ACSL5 (Acyl-CoA synthetase long chain family member 5), Canis lupus

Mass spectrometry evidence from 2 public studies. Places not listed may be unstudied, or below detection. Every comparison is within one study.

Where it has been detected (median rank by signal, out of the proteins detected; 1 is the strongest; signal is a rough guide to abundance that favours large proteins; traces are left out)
• endothelial colony-forming cells | rank 1700 of 7200 (1 study)

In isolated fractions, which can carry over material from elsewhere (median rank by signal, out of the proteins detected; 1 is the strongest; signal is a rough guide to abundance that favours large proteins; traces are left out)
• jejunum, mucus | rank 92 of 3500 (1 study)
• duodenum, mucus | rank 130 of 3300 (1 study)
• ileum, mucus | rank 250 of 3100 (1 study)

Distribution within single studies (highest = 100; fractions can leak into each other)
• jejunum mucus 100, duodenum mucus 81, ileum mucus 37, stomach mucus 5, down to distal colon mucus 1